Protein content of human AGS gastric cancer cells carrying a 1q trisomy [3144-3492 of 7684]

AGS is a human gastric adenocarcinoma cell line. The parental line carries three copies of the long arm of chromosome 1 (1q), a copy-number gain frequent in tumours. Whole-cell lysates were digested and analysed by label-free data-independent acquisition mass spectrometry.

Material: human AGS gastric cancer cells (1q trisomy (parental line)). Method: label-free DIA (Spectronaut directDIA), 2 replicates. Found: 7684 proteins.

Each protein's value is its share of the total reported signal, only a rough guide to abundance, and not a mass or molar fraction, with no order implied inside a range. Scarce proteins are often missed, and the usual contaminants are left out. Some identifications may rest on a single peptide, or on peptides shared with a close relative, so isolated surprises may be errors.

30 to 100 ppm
  ABCC1 – Multidrug resistance-associated protein 1 [P33527]
  ACOT8 – Acyl-coenzyme A thioesterase 8 [O14734]
  ACSF3 – Malonate--CoA ligase ACSF3, mitochondrial [Q4G176]
  ACSL1 – Long-chain-fatty-acid--CoA ligase 1 [P33121]
  ACTR10 – Actin-related protein 10 [Q9NZ32]
  ADNP – Activity-dependent neuroprotector homeobox protein [Q9H2P0]
  ADO – 2-aminoethanethiol dioxygenase [Q96SZ5]
  ADPGK – ADP-dependent glucokinase [Q9BRR6]
  ADSL – Adenylosuccinate lyase [P30566]
  AFDN – Afadin [P55196]
  AGO2 – Protein argonaute-2 [Q9UKV8]
  AGPAT2 – 1-acyl-sn-glycerol-3-phosphate acyltransferase beta [O15120]
  AGPAT3 – 1-acyl-sn-glycerol-3-phosphate acyltransferase gamma [Q9NRZ7]
  AHCTF1 – Protein ELYS [Q8WYP5]
  AKAP8 – A-kinase anchor protein 8 [O43823]
  AKAP8L – A-kinase anchor protein 8-like [Q9ULX6]
  ANK2 – Ankyrin-2 [Q01484]
  AP1S3 – AP-1 complex subunit sigma-3 [Q96PC3]
  AP4S1 – AP-4 complex subunit sigma-1 [Q9Y587]
  APOBEC3F – DNA dC->dU-editing enzyme APOBEC-3F [Q8IUX4]
  APOE – Apolipoprotein E [P02649]
  APPL1 – DCC-interacting protein 13-alpha [Q9UKG1]
  ARFGAP3 – ADP-ribosylation factor GTPase-activating protein 3 [Q9NP61]
  ARIH1 – E3 ubiquitin-protein ligase ARIH1 [Q9Y4X5]
  ASCC1 – Activating signal cointegrator 1 complex subunit 1 [Q8N9N2]
  ASL – Argininosuccinate lyase [P04424]
  ATE1 – Arginyl-tRNA--protein transferase 1 [O95260]
  ATG4B – Cysteine protease ATG4B [Q9Y4P1]
  ATG5 – Autophagy protein 5 [Q9H1Y0]
  ATP2C1 – Calcium-transporting ATPase type 2C member 1 [P98194]
  ATP9A – Probable phospholipid-transporting ATPase IIA [O75110]
  BABAM2 – BRISC and BRCA1-A complex member 2 [Q9NXR7]
  BASP1 – Brain acid soluble protein 1 [P80723]
  BCL2L15 – Bcl-2-like protein 15 [Q5TBC7]
  BCR – Breakpoint cluster region protein [P11274]
  BRAT1 – Integrator complex assembly factor BRAT1 [Q6PJG6]
  BTAF1 – TATA-binding protein-associated factor 172 [O14981]
  BUD23 – 18S rRNA (guanine-N(7))-methyltransferase [O43709]
  C19orf47 – Uncharacterized protein C19orf47 [Q8N9M1]
  C8orf82 – UPF0598 protein C8orf82 [Q6P1X6]
  CAMK2G – Calcium/calmodulin-dependent protein kinase type II subunit gamma [Q13555]
  CAMSAP2 – Calmodulin-regulated spectrin-associated protein 2 [Q08AD1]
  CBR3 – Carbonyl reductase [NADPH] 3 [O75828]
  CCDC134 – Coiled-coil domain-containing protein 134 [Q9H6E4]
  CCDC22 – Coiled-coil domain-containing protein 22 [O60826]
  CCND1 – G1/S-specific cyclin-D1 [P24385]
  CDC20 – Cell division cycle protein 20 homolog [Q12834]
  CDC42BPB – Serine/threonine-protein kinase MRCK beta [Q9Y5S2]
  CDC42EP1 – Cdc42 effector protein 1 [Q00587]
  CDK5RAP3 – CDK5 regulatory subunit-associated protein 3 [Q96JB5]
  CDKN2B – Cyclin-dependent kinase 4 inhibitor B [P42772]
  CEACAM5 – Cell adhesion molecule CEACAM5 [P06731]
  CERT1 – Ceramide transfer protein [Q9Y5P4]
  CHUK – Inhibitor of nuclear factor kappa-B kinase subunit alpha [O15111]
  CIP2A – Protein CIP2A [Q8TCG1]
  CLCN5 – H(+)/Cl(-) exchange transporter 5 [P51795]
  CLIP2 – CAP-Gly domain-containing linker protein 2 [Q9UDT6]
  CNOT11 – CCR4-NOT transcription complex subunit 11 [Q9UKZ1]
  CNPY3 – Protein canopy homolog 3 [Q9BT09]
  COA7 – Cytochrome c oxidase assembly factor 7 [Q96BR5]
  COMMD1 – COMM domain-containing protein 1 [Q8N668]
  COMMD2 – COMM domain-containing protein 2 [Q86X83]
  COQ8B – Atypical kinase COQ8B, mitochondrial [Q96D53]
  CPPED1 – Serine/threonine-protein phosphatase CPPED1 [Q9BRF8]
  CPSF4 – Cleavage and polyadenylation specificity factor subunit 4 [O95639]
  CTDSPL2 – CTD small phosphatase-like protein 2 [Q05D32]
  CTPS2 – CTP synthase 2 [Q9NRF8]
  CUSTOS – Protein CUSTOS [Q96C57]
  CXADR – Coxsackievirus and adenovirus receptor [P78310]
  CYB5A – Cytochrome b5 [P00167]
  CYSTM1 – Cysteine-rich and transmembrane domain-containing protein 1 [Q9H1C7]
  DBR1 – Lariat debranching enzyme [Q9UK59]
  DBT – Lipoamide acyltransferase component of branched-chain alpha-keto acid dehydrogenase complex, mitochondrial [P11182]
  DCAF13 – DDB1- and CUL4-associated factor 13 [Q9NV06]
  DCAF8 – DDB1- and CUL4-associated factor 8 [Q5TAQ9]
  DCP1A – mRNA-decapping enzyme 1A [Q9NPI6]
  DDX10 – Probable ATP-dependent RNA helicase DDX10 [Q13206]
  DECR1 – 2,4-dienoyl-CoA reductase [(3E)-enoyl-CoA-producing], mitochondrial [Q16698]
  DECR2 – Peroxisomal 2,4-dienoyl-CoA reductase [(3E)-enoyl-CoA-producing] [Q9NUI1]
  DHRS4 – Dehydrogenase/reductase SDR family member 4 [Q9BTZ2]
  DNAAF10 – Dynein axonemal assembly factor 10 [Q96MX6]
  DNAAF5 – Dynein axonemal assembly factor 5 [Q86Y56]
  DNAJC19 – Mitochondrial import inner membrane translocase subunit TIM14 [Q96DA6]
  DPM3 – Dolichol-phosphate mannosyltransferase subunit 3 [Q9P2X0]
  DPP7 – Dipeptidyl peptidase 2 [Q9UHL4]
  DTX3L – E3 ubiquitin-protein ligase DTX3L [Q8TDB6]
  DYRK1A – Dual specificity tyrosine-phosphorylation-regulated kinase 1A [Q13627]
  EFL1 – Elongation factor-like GTPase 1 [Q7Z2Z2]
  EHBP1L1 – EH domain-binding protein 1-like protein 1 [Q8N3D4]
  EIF2AK4 – eIF-2-alpha kinase GCN2 [Q9P2K8]
  EIF4E2 – Eukaryotic translation initiation factor 4E type 2 [O60573]
  EIF4EBP1 – Eukaryotic translation initiation factor 4E-binding protein 1 [Q13541]
  EMC4 – ER membrane protein complex subunit 4 [Q5J8M3]
  EMC9 – ER membrane protein complex subunit 9 [Q9Y3B6]
  EPN1 – Epsin-1 [Q9Y6I3]
  ERCC2 – General transcription and DNA repair factor IIH helicase subunit XPD [P18074]
  ERMP1 – Endoplasmic reticulum metallopeptidase 1 [Q7Z2K6]
  EXOC1 – Exocyst complex component 1 [Q9NV70]
  EXOC8 – Exocyst complex component 8 [Q8IYI6]
  EXOSC7 – Exosome complex component RRP42 [Q15024]
  FADD – FAS-associated death domain protein [Q13158]
  FBLN1 – Fibulin-1 [P23142]
  FERMT3 – Fermitin family homolog 3 [Q86UX7]
  FLVCR1 – Choline/ethanolamine transporter FLVCR1 [Q9Y5Y0]
  FOXC1 – Forkhead box protein C1 [Q12948]
  FTL – Ferritin light chain [P02792]
  GABARAPL2 – Gamma-aminobutyric acid receptor-associated protein-like 2 [P60520]
  GBE1 – 1,4-alpha-glucan-branching enzyme [Q04446]
  GEMIN4 – Gem-associated protein 4 [P57678]
  GGA1 – ADP-ribosylation factor-binding protein GGA1 [Q9UJY5]
  GGPS1 – Geranylgeranyl pyrophosphate synthase [O95749]
  GM2A – Ganglioside GM2 activator [P17900]
  GOLGA3 – Golgin subfamily A member 3 [Q08378]
  GOLGA4 – Golgin subfamily A member 4 [Q13439]
  GOLGA5 – Golgin subfamily A member 5 [Q8TBA6]
  GOLM2 – Protein GOLM2 [Q6P4E1]
  GOLPH3L – Golgi phosphoprotein 3-like [Q9H4A5]
  GPD1L – Glycerol-3-phosphate dehydrogenase 1-like protein [Q8N335]
  GYG1 – Glycogenin-1 [P46976]
  HABP2 – Factor VII-activating protease [Q14520]
  HDHD3 – Haloacid dehalogenase-like hydrolase domain-containing protein 3 [Q9BSH5]
  HELLS – Lymphoid-specific helicase [Q9NRZ9]
  HEMK2 – Methyltransferase HEMK2 [Q9Y5N5]
  HIBCH – 3-hydroxyisobutyryl-CoA hydrolase, mitochondrial [Q6NVY1]
  HIF1AN – Hypoxia-inducible factor 1-alpha inhibitor [Q9NWT6]
  HINT2 – Adenosine 5'-monophosphoramidase HINT2 [Q9BX68]
  HMGCL – Hydroxymethylglutaryl-CoA lyase, mitochondrial [P35914]
  HNMT – Histamine N-methyltransferase [P50135]
  HPDL – 4-hydroxyphenylpyruvate dioxygenase-like protein [Q96IR7]
  HTATIP2 – Protein HTATIP2 [Q9BUP3]
  IAH1 – Isoamyl acetate-hydrolyzing esterase 1 homolog [Q2TAA2]
  IDH3G – Isocitrate dehydrogenase [NAD] subunit gamma, mitochondrial [P51553]
  IFIT2 – Interferon-induced protein with tetratricopeptide repeats 2 [P09913]
  IPO11 – Importin-11 [Q9UI26]
  IQGAP2 – Ras GTPase-activating-like protein IQGAP2 [Q13576]
  IRF2BP1 – Interferon regulatory factor 2-binding protein 1 [Q8IU81]
  ISCA2 – Iron-sulfur cluster assembly 2 homolog, mitochondrial [Q86U28]
  ITGB5 – Integrin beta-5 [P18084]
  ITPR3 – Inositol 1,4,5-trisphosphate-gated calcium channel ITPR3 [Q14573]
  KDELR1 – ER lumen protein-retaining receptor 1 [P24390]
  KIF23 – Kinesin-like protein KIF23 [Q02241]
  KIF2C – Kinesin-like protein KIF2C [Q99661]
  KSR1 – Kinase suppressor of Ras 1 [Q8IVT5]
  LAMA2 – Laminin subunit alpha-2 [P24043]
  LAMTOR4 – Ragulator complex protein LAMTOR4 [Q0VGL1]
  LARP7 – La-related protein 7 [Q4G0J3]
  LCMT2 – tRNA wybutosine-synthesizing protein 4 [O60294]
  LENG1 – Leukocyte receptor cluster member 1 [Q96BZ8]
  LMAN1 – Protein ERGIC-53 [P49257]
  LRRFIP2 – Leucine-rich repeat flightless-interacting protein 2 [Q9Y608]
  LRRN2 – Leucine-rich repeat neuronal protein 2 [O75325]
  LYSMD1 – LysM and putative peptidoglycan-binding domain-containing protein 1 [Q96S90]
  MAP1LC3B2/MAP1LC3B – Microtubule-associated protein 1 light chain 3 beta 2 [A6NCE7]
  MAPK13 – Mitogen-activated protein kinase 13 [O15264]
  MARK3 – MAP/microtubule affinity-regulating kinase 3 [P27448]
  MARS2 – Methionine--tRNA ligase, mitochondrial [Q96GW9]
  MCCC1 – Methylcrotonoyl-CoA carboxylase subunit alpha, mitochondrial [Q96RQ3]
  MED1 – Mediator of RNA polymerase II transcription subunit 1 [Q15648]
  METTL16 – RNA N(6)-adenosine-methyltransferase METTL16 [Q86W50]
  MMUT – Methylmalonyl-CoA mutase, mitochondrial [P22033]
  MON2 – Protein MON2 homolog [Q7Z3U7]
  MORF4L1 – Mortality factor 4-like protein 1 [Q9UBU8]
  MPRIP – Myosin phosphatase Rho-interacting protein [Q6WCQ1]
  MRI1 – Methylthioribose-1-phosphate isomerase [Q9BV20]
  MRPL10 – Large ribosomal subunit protein uL10m [Q7Z7H8]
  MRPL40 – Large ribosomal subunit protein mL40 [Q9NQ50]
  MRPL51 – Large ribosomal subunit protein mL51 [Q4U2R6]
  MRPL53 – Large ribosomal subunit protein mL53 [Q96EL3]
  MRPS17 – Small ribosomal subunit protein uS17m [Q9Y2R5]
  MRPS24 – Small ribosomal subunit protein uS3m [Q96EL2]
  MSMO1 – Methylsterol monooxygenase 1 [Q15800]
  MSTO1 – Protein misato homolog 1 [Q9BUK6]
  MT-ND1 – NADH-ubiquinone oxidoreductase chain 1 [P03886]
  MT-ND4 – NADH-ubiquinone oxidoreductase chain 4 [P03905]
  MZT2B – Mitotic-spindle organizing protein 2B [Q6NZ67]
  NAA20 – N-alpha-acetyltransferase 20 [P61599]
  NBN – Nibrin [O60934]
  NCBP3 – Nuclear cap-binding protein subunit 3 [Q53F19]
  NDE1 – Nuclear distribution protein nudE homolog 1 [Q9NXR1]
  NDRG2 – Protein NDRG2 [Q9UN36]
  NDUFA12 – NADH dehydrogenase [ubiquinone] 1 alpha subcomplex subunit 12 [Q9UI09]
  NDUFAF3 – NADH dehydrogenase [ubiquinone] 1 alpha subcomplex assembly factor 3 [Q9BU61]
  NDUFAF5 – Arginine-hydroxylase NDUFAF5, mitochondrial [Q5TEU4]
  NELFA – Negative elongation factor A [Q9H3P2]
  NES – Nestin [P48681]
  NFKB1 – Nuclear factor NF-kappa-B p105 subunit [P19838]
  NGDN – Neuroguidin [Q8NEJ9]
  NIF3L1 – NIF3-like protein 1 [Q9GZT8]
  NISCH – Nischarin [Q9Y2I1]
  NKAP – NF-kappa-B-activating protein [Q8N5F7]
  NME3 – Nucleoside diphosphate kinase 3 [Q13232]
  NT5C – 5'(3')-deoxyribonucleotidase, cytosolic type [Q8TCD5]
  NT5E – 5'-nucleotidase [P21589]
  NUDT1 – Oxidized purine nucleoside triphosphate hydrolase [P36639]
  NUDT16 – U8 snoRNA-decapping enzyme [Q96DE0]
  OCLN – Occludin [Q16625]
  OPTN – Optineurin [Q96CV9]
  OS9 – Protein OS-9 [Q13438]
  PACSIN3 – Protein kinase C and casein kinase substrate in neurons protein 3 [Q9UKS6]
  PAPSS2 – Bifunctional 3'-phosphoadenosine 5'-phosphosulfate synthase 2 [O95340]
  PARN – Poly(A)-specific ribonuclease PARN [O95453]
  PDLIM4 – PDZ and LIM domain protein 4 [P50479]
  PDPK1 – 3-phosphoinositide-dependent protein kinase 1 [O15530]
  PEG10 – Retrotransposon-derived protein PEG10 [Q86TG7]
  PFN3 – Profilin-3 [P60673]
  PI4K2A – Phosphatidylinositol 4-kinase type 2-alpha [Q9BTU6]
  PIN1 – Peptidyl-prolyl cis-trans isomerase NIMA-interacting 1 [Q13526]
  PLA2G2A – Phospholipase A2, membrane associated [P14555]
  PLEKHA5 – Pleckstrin homology domain-containing family A member 5 [Q9HAU0]
  PLSCR1 – Phospholipid scramblase 1 [O15162]
  PML – Protein PML [P29590]
  POLD2 – DNA polymerase delta subunit 2 [P49005]
  POLE3 – DNA polymerase epsilon subunit 3 [Q9NRF9]
  POLR1F – DNA-directed RNA polymerase I subunit RPA43 [Q3B726]
  POLR2L – DNA-directed RNA polymerases I, II, and III subunit RPABC5 [P62875]
  POLR3F – DNA-directed RNA polymerase III subunit RPC6 [Q9H1D9]
  POMP – Proteasome maturation protein [Q9Y244]
  PPIL3 – Peptidyl-prolyl cis-trans isomerase-like 3 [Q9H2H8]
  PPP2R1B – Serine/threonine-protein phosphatase 2A 65 kDa regulatory subunit A beta isoform [P30154]
  PPP2R5D – Serine/threonine-protein phosphatase 2A 56 kDa regulatory subunit delta isoform [Q14738]
  PPP4R3B – Serine/threonine-protein phosphatase 4 regulatory subunit 3B [Q5MIZ7]
  PRIM1 – DNA primase small subunit [P49642]
  PRKAG1 – 5'-AMP-activated protein kinase subunit gamma-1 [P54619]
  PRKCD – Protein kinase C delta type [Q05655]
  PRKD1 – Serine/threonine-protein kinase D1 [Q15139]
  PRKRIP1 – PRKR-interacting protein 1 [Q9H875]
  PROCR – Endothelial protein C receptor [Q9UNN8]
  PRUNE1 – Exopolyphosphatase PRUNE1 [Q86TP1]
  PSMB8 – Proteasome subunit beta type-8 [P28062]
  PTK2 – Focal adhesion kinase 1 [Q05397]
  PXN – Paxillin [P49023]
  Q6ZSR9 – Uncharacterized protein FLJ45252
  QSOX1 – Sulfhydryl oxidase 1 [O00391]
  QSOX2 – Sulfhydryl oxidase 2 [Q6ZRP7]
  RAB8A – Ras-related protein Rab-8A [P61006]
  RABAC1 – Prenylated Rab acceptor protein 1 [Q9UI14]
  RABIF – Guanine nucleotide exchange factor MSS4 [P47224]
  RAF1 – RAF proto-oncogene serine/threonine-protein kinase [P04049]
  RAVER1 – Ribonucleoprotein PTB-binding 1 [Q8IY67]
  RBM15B – Putative RNA-binding protein 15B [Q8NDT2]
  RBM27 – RNA-binding protein 27 [Q9P2N5]
  RBM7 – RNA-binding protein 7 [Q9Y580]
  RBPMS – RNA-binding protein with multiple splicing [Q93062]
  RCL1 – RNA 3'-terminal phosphate cyclase-like protein [Q9Y2P8]
  RCOR1 – REST corepressor 1 [Q9UKL0]
  RIGI – Antiviral innate immune response receptor RIG-I [O95786]
  RMDN1 – Regulator of microtubule dynamics protein 1 [Q96DB5]
  ROCK1 – Rho-associated protein kinase 1 [Q13464]
  ROMO1 – Reactive oxygen species modulator 1 [P60602]
  RPIA – Ribose-5-phosphate isomerase [P49247]
  RRP7A – Ribosomal RNA-processing protein 7 homolog A [Q9Y3A4]
  RRP8 – Ribosomal RNA-processing protein 8 [O43159]
  SAR1B – Small COPII coat GTPase SAR1B [Q9Y6B6]
  SCAMP4 – Secretory carrier-associated membrane protein 4 [Q969E2]
  SCYL2 – SCY1-like protein 2 [Q6P3W7]
  SDCBP – Syntenin-1 [O00560]
  SDCBP2 – Syntenin-2 [Q9H190]
  SDHC – Succinate dehydrogenase cytochrome b560 subunit, mitochondrial [Q99643]
  SDHD – Succinate dehydrogenase [ubiquinone] cytochrome b small subunit, mitochondrial [O14521]
  SEC24D – Protein transport protein Sec24D [O94855]
  SELENOF – Selenoprotein F [O60613]
  SELENOH – Selenoprotein H [Q8IZQ5]
  SENP3 – Sentrin-specific protease 3 [Q9H4L4]
  SENP8 – Sentrin-specific protease 8 [Q96LD8]
  SERF2 – Small EDRK-rich factor 2 [P84101]
  SHC1 – SHC-transforming protein 1 [P29353]
  SHROOM3 – Protein Shroom3 [Q8TF72]
  SIL1 – Nucleotide exchange factor SIL1 [Q9H173]
  SLAIN2 – SLAIN motif-containing protein 2 [Q9P270]
  SLC29A1 – Equilibrative nucleoside transporter 1 [Q99808]
  SLC39A14 – Metal cation symporter ZIP14 [Q15043]
  SLC4A1AP – Kanadaptin [Q9BWU0]
  SMAD1/SMAD5 – Mothers against decapentaplegic homolog 1 [Q15797]
  SMAD2 – Mothers against decapentaplegic homolog 2 [Q15796]
  SMARCD1 – SWI/SNF-related matrix-associated actin-dependent regulator of chromatin subfamily D member 1 [Q96GM5]
  SMPD4 – Sphingomyelin phosphodiesterase 4 [Q9NXE4]
  SMYD3 – Histone-lysine N-methyltransferase SMYD3 [Q9H7B4]
  SMYD5 – Protein-lysine N-trimethyltransferase SMYD5 [Q6GMV2]
  SNX4 – Sorting nexin-4 [O95219]
  SPECC1L – Cytospin-A [Q69YQ0]
  SPG21 – Maspardin [Q9NZD8]
  SRP19 – Signal recognition particle 19 kDa protein [P09132]
  STAMBP – STAM-binding protein [O95630]
  STEAP3 – Metalloreductase STEAP3 [Q658P3]
  STK10 – Serine/threonine-protein kinase 10 [O94804]
  STK39 – STE20/SPS1-related proline-alanine-rich protein kinase [Q9UEW8]
  STX6 – Syntaxin-6 [O43752]
  STX8 – Syntaxin-8 [Q9UNK0]
  SURF6 – Surfeit locus protein 6 [O75683]
  SWAP70 – Switch-associated protein 70 [Q9UH65]
  SYNM – Synemin [O15061]
  TAB1 – TGF-beta-activated kinase 1 and MAP3K7-binding protein 1 [Q15750]
  TBC1D10B – TBC1 domain family member 10B [Q4KMP7]
  TBC1D15 – TBC1 domain family member 15 [Q8TC07]
  TBC1D17 – TBC1 domain family member 17 [Q9HA65]
  TBCC – Tubulin-specific chaperone C [Q15814]
  TFB2M – Dimethyladenosine transferase 2, mitochondrial [Q9H5Q4]
  THBS1 – Thrombospondin-1 [P07996]
  TIGD5 – Tigger transposable element-derived protein 5 [Q53EQ6]
  TIMM10 – Mitochondrial import inner membrane translocase subunit Tim10 [P62072]
  TIMM23 – Mitochondrial import inner membrane translocase subunit Tim23 [O14925]
  TKFC – Triokinase/FMN cyclase [Q3LXA3]
  TLE4 – Transducin-like enhancer protein 4 [Q04727]
  TLN2 – Talin-2 [Q9Y4G6]
  TMED1 – Transmembrane emp24 domain-containing protein 1 [Q13445]
  TMEM11 – Transmembrane protein 11, mitochondrial [P17152]
  TMEM126A – Transmembrane protein 126A [Q9H061]
  TMEM214 – Transmembrane protein 214 [Q6NUQ4]
  TMEM30B – Cell cycle control protein 50B [Q3MIR4]
  TMEM41B – Transmembrane protein 41B [Q5BJD5]
  TMEM97 – Sigma intracellular receptor 2 [Q5BJF2]
  TMF1 – TATA element modulatory factor [P82094]
  TMX3 – Protein disulfide-isomerase TMX3 [Q96JJ7]
  TOE1 – Target of EGR1 protein 1 [Q96GM8]
  TONSL – Tonsoku-like protein [Q96HA7]
  TOX4 – TOX high mobility group box family member 4 [O94842]
  TRAPPC2L – Trafficking protein particle complex subunit 2-like protein [Q9UL33]
  TRAPPC5 – Trafficking protein particle complex subunit 5 [Q8IUR0]
  TRAPPC6B – Trafficking protein particle complex subunit 6B [Q86SZ2]
  TRIM11 – E3 ubiquitin-protein ligase TRIM11 [Q96F44]
  TRIM33 – E3 ubiquitin-protein ligase TRIM33 [Q9UPN9]
  TRIP11 – Thyroid receptor-interacting protein 11 [Q15643]
  TRIP4 – Activating signal cointegrator 1 [Q15650]
  TTC9C – Tetratricopeptide repeat protein 9C [Q8N5M4]
  TXN2 – Thioredoxin, mitochondrial [Q99757]
  TXNRD2 – Thioredoxin reductase 2, mitochondrial [Q9NNW7]
  UBE2D1/UBE2D4 – Ubiquitin-conjugating enzyme E2 D1 [P51668]
  UBE3C – Ubiquitin-protein ligase E3C [Q15386]
  UBE4A – Ubiquitin conjugation factor E4 A [Q14139]
  UBXN4 – UBX domain-containing protein 4 [Q92575]
  UCK1 – Uridine-cytidine kinase 1 [Q9HA47]
  VKORC1L1 – Vitamin K epoxide reductase complex subunit 1-like protein 1 [Q8N0U8]
  VPS13D – Intermembrane lipid transfer protein VPS13D [Q5THJ4]
  VPS28 – Vacuolar protein sorting-associated protein 28 homolog [Q9UK41]
  VPS33A – Vacuolar protein sorting-associated protein 33A [Q96AX1]
  VPS33B – Vacuolar protein sorting-associated protein 33B [Q9H267]
  WASH3P/WASH2P – Putative WAS protein family homolog 3 [C4AMC7]
  WDR26 – WD repeat-containing protein 26 [Q9H7D7]
  WDR70 – WD repeat-containing protein 70 [Q9NW82]
  WFS1 – Wolframin [O76024]
  WNK1 – Serine/threonine-protein kinase WNK1 [Q9H4A3]
  XPO4 – Exportin-4 [Q9C0E2]
  YME1L1 – ATP-dependent zinc metalloprotease YME1L1 [Q96TA2]
  YRDC – Threonylcarbamoyl-AMP synthase [Q86U90]
  ZC3H18 – Zinc finger CCCH domain-containing protein 18 [Q86VM9]
  ZGPAT – Zinc finger CCCH-type with G patch domain-containing protein [Q8N5A5]
  ZMYM2 – Zinc finger MYM-type protein 2 [Q9UBW7]
  ZNF579 – Zinc finger protein 579 [Q8NAF0]
  ZZEF1 – Zinc finger ZZ-type and EF-hand domain-containing protein 1 [O43149]